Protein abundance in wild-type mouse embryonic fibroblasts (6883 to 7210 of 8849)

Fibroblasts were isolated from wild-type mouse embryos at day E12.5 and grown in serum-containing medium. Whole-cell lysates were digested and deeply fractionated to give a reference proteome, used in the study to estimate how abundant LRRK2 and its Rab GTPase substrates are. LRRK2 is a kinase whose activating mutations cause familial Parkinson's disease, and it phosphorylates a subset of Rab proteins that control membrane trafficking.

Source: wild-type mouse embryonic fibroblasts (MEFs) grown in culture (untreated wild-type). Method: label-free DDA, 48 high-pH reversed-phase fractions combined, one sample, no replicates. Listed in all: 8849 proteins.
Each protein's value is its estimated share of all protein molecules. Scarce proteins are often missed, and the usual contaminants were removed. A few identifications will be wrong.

rank	symbol	amount (ppm)
6883	Mindy2	2.1
6884	Armc9	2.1
6885	Usp36	2.1
6886	Vps54	2.1
6887	Atf7	2.1
6888	Obi1	2.1
6889	Klhl7	2.1
6890	Dnal4	2.1
6891	Flvcr1	2.1
6892	Tulp4	2.1
6893	Pnkd	2.1
6894	Trp53inp1	2.1
6895	Col2a1	2.1
6896	Ust	2.1
6897	Hipk1	2.1
6898	Slc6a9	2.1
6899	Fhit	2.1
6900	Yod1	2.1
6901	Fam120b	2.1
6902	Apobr	2.1
6903	Cd302	2.1
6904	Arhgap28	2.1
6905	Ace	2.1
6906	Dusp14	2.1
6907	Prg4	2.1
6908	Cyfip2	2.1
6909	Fbxo42	2.1
6910	Kdm3a	2.1
6911	Cep131	2.1
6912	Cetn2	2.1
6913	Als2	2.1
6914	Rnf115	2.1
6915	Q8R092	2.1
6916	Gata6	2.1
6917	Klhl25	2.1
6918	Mtrr	2.1
6919	Kiaa0319l	2.1
6920	Tec	2.1
6921	Gldn	2.1
6922	Pou2f1	2.1
6923	Uqcc5	2.1
6924	Klhl11	2.1
6925	Cd1d1	2.1
6926	Upp1	2
6927	Ccdc59	2
6928	Q9CR55	2
6929	Tent4b	2
6930	Pole	2
6931	Hspa12a	2
6932	Cdca3	2
6933	Selenoo	2
6934	Banp	2
6935	Q9CQ90	2
6936	Gypc	2
6937	Q8K039	2
6938	Gng2	2
6939	Npl	2
6940	Hps3	2
6941	Mthfs	2
6942	Gpn2	2
6943	Ltbp4	2
6944	Gfra1	2
6945	Def6	2
6946	Mtrf1	2
6947	Rc3h2	2
6948	Atg2a	2
6949	Pole2	2
6950	Chtf18	2
6951	Cic	2
6952	P4htm	2
6953	Tcn2	2
6954	Nsd3	2
6955	Plxna3	2
6956	Mid2	2
6957	Foxo3	2
6958	Dtna	2
6959	Ncoa2	2
6960	Il10rb	2
6961	Med13	2
6962	Aif1	2
6963	Mafk	2
6964	Hps6	2
6965	Alg13	2
6966	Cuedc1	2
6967	Slc25a35	2
6968	Phc3	2
6969	Tmem237	2
6970	Psen2	2
6971	Cenpq	2
6972	Pak3	2
6973	Lrrc42	2
6974	Dnajc15	2
6975	Nfasc	2
6976	Tlr3	2
6977	Rad54l2	2
6978	Bend3	2
6979	Alkbh1	2
6980	Mtif3	2
6981	Atp2b2	2
6982	Cd48	2
6983	Smarcal1	2
6984	Spindoc	2
6985	Lpin2	2
6986	Cactin	2
6987	Nptxr	2
6988	Siah1b/Siah1a	1.9
6989	Tigd5	1.9
6990	Kansl3	1.9
6991	Arhgap6	1.9
6992	Olfm1	1.9
6993	Tmem67	1.9
6994	Tmub1	1.9
6995	Tmem87b	1.9
6996	Sppl2b	1.9
6997	Papolg	1.9
6998	Lipe	1.9
6999	Mea1	1.9
7000	Pnisr	1.9
7001	Coro2a	1.9
7002	Sipa1	1.9
7003	Ankzf1	1.9
7004	Cyct	1.9
7005	Yeats2	1.9
7006	Usb1	1.9
7007	Ino80	1.9
7008	Rmnd5b	1.9
7009	Ap5z1	1.9
7010	Plekhg5	1.9
7011	Dcaf6	1.9
7012	Tmem39b	1.9
7013	Ccdc126	1.9
7014	Nmnat1	1.9
7015	Calhm2	1.9
7016	Creb3	1.9
7017	Odad2	1.9
7018	Mterf4	1.9
7019	Alkbh6	1.9
7020	Thap12	1.9
7021	Cdk12	1.9
7022	Tti2	1.9
7023	Adam12	1.9
7024	Znf511	1.9
7025	Cdr2	1.9
7026	Polg2	1.9
7027	Alkbh8	1.9
7028	Wdr83	1.9
7029	Cfap97	1.9
7030	Rnf150	1.9
7031	Atg4a	1.9
7032	Ric1	1.9
7033	Dffa	1.9
7034	Polrmt	1.9
7035	Nos1ap	1.9
7036	Mis12	1.9
7037	Amz2	1.9
7038	Gjc1	1.9
7039	Ncapd3	1.9
7040	Cyp2j6	1.9
7041	Rarres2	1.9
7042	Nbeal2	1.9
7043	Stx1b	1.9
7044	Ssh1	1.9
7045	Pagr1a	1.9
7046	Csnk1g2	1.9
7047	Rsbn1	1.9
7048	Lrrc15	1.9
7049	Q5EBG8	1.9
7050	Dolk	1.9
7051	Gpalpp1	1.9
7052	Mon1b	1.9
7053	Cnst	1.9
7054	Zbtb7b	1.9
7055	Eif4e3	1.9
7056	Mbtps2	1.8
7057	Atxn1l	1.8
7058	Kctd20	1.8
7059	Q0VG49	1.8
7060	Tcf20	1.8
7061	Osbpl6	1.8
7062	Styx	1.8
7063	Dennd1b	1.8
7064	Orc6	1.8
7065	Rpusd2	1.8
7066	Cd72	1.8
7067	Ptpn7	1.8
7068	Mterf3	1.8
7069	Col11a1	1.8
7070	Lpin3	1.8
7071	Cd180	1.8
7072	Nrk	1.8
7073	Rab7b	1.8
7074	Amd1/Amd2	1.8
7075	Mecom	1.8
7076	Gpatch1	1.8
7077	Slc25a45	1.8
7078	Ube2l6	1.8
7079	Coch	1.8
7080	Kif20b	1.8
7081	Pitx1	1.8
7082	Ccdc77	1.8
7083	Ap4e1	1.8
7084	DSCC1	1.8
7085	Aplf	1.8
7086	Znf143	1.8
7087	Pde4d	1.8
7088	Abcc5	1.8
7089	Chek2	1.8
7090	Camkk1	1.8
7091	Zmynd11	1.8
7092	Matn2	1.8
7093	Cth	1.8
7094	Nprl2	1.8
7095	Wdr89	1.8
7096	Mdc1	1.8
7097	Dync2i2	1.8
7098	Inpp5e	1.8
7099	Vps13a	1.8
7100	Grcc10	1.8
7101	Usp12	1.8
7102	Clcn6	1.8
7103	Dhdh	1.8
7104	Dop1b	1.8
7105	Fzr1	1.8
7106	Stard5	1.8
7107	Tbrg1	1.8
7108	Ttc7a	1.8
7109	Pitpnm2	1.8
7110	Slc6a8	1.8
7111	Tk2	1.8
7112	Ing3	1.8
7113	Bmpr2	1.8
7114	Rhbdd1	1.8
7115	Asb8	1.8
7116	Srgap1	1.8
7117	Tmtc4	1.8
7118	Nktr	1.8
7119	Arl13b	1.8
7120	Ntn1	1.7
7121	Spon1	1.7
7122	Emsy	1.7
7123	Enc1	1.7
7124	Znf592	1.7
7125	Cdh3	1.7
7126	Sync	1.7
7127	Rpusd1	1.7
7128	Pld1	1.7
7129	Notch3	1.7
7130	Slc17a5	1.7
7131	Nfil3	1.7
7132	Add2	1.7
7133	Fabp7	1.7
7134	Ulk1	1.7
7135	Coro2b	1.7
7136	Gon4l	1.7
7137	Ahr	1.7
7138	Cep83	1.7
7139	Per1	1.7
7140	Rb1	1.7
7141	Creb3l2	1.7
7142	Zbtb1	1.7
7143	Pard6g	1.7
7144	D3Ertd751e	1.7
7145	Stxbp6	1.7
7146	Gab1	1.7
7147	Itgbl1	1.7
7148	Smg6	1.7
7149	Dnajc14	1.7
7150	Inhbb	1.7
7151	Senp7	1.7
7152	Limch1	1.7
7153	Slc25a26	1.7
7154	Rbms3	1.7
7155	Sesn1	1.7
7156	Ctnnal1	1.7
7157	Usp1	1.7
7158	Lmo4	1.7
7159	Pick1	1.7
7160	Btk	1.7
7161	Tmem132a	1.7
7162	Gfod2	1.7
7163	Rspo2	1.7
7164	Tigar	1.7
7165	Glcci1	1.7
7166	Paxip1	1.7
7167	Bltp2	1.7
7168	Nfatc2ip	1.7
7169	Hyal1	1.7
7170	Traf5	1.7
7171	Rbm33	1.7
7172	Zfand3	1.7
7173	Mical3	1.7
7174	Ncoa7	1.7
7175	Nudt22	1.7
7176	Gatad1	1.7
7177	Leprot	1.7
7178	Pgap4	1.7
7179	Dgkq	1.7
7180	Tmem161b	1.7
7181	Slc25a14	1.7
7182	Caskin2	1.7
7183	Pik3ip1	1.7
7184	Abtb3	1.7
7185	Ccpg1	1.6
7186	Nphp3	1.6
7187	Fam204a	1.6
7188	N4bp1	1.6
7189	Gba2	1.6
7190	Nus1	1.6
7191	Prmt9	1.6
7192	Ift80	1.6
7193	Gfra2	1.6
7194	C5ar1	1.6
7195	Inpp5k	1.6
7196	Mrgprf	1.6
7197	Pdzrn3	1.6
7198	Ngef	1.6
7199	Clock	1.6
7200	Sned1	1.6
7201	Pklr	1.6
7202	Lmbrd2	1.6
7203	Zdhhc4	1.6
7204	Twnk	1.6
7205	Tnrc6b	1.6
7206	Me3	1.6
7207	Cps1	1.6
7208	Acot6	1.6
7209	Mbtd1	1.6
7210	Arhgef19	1.6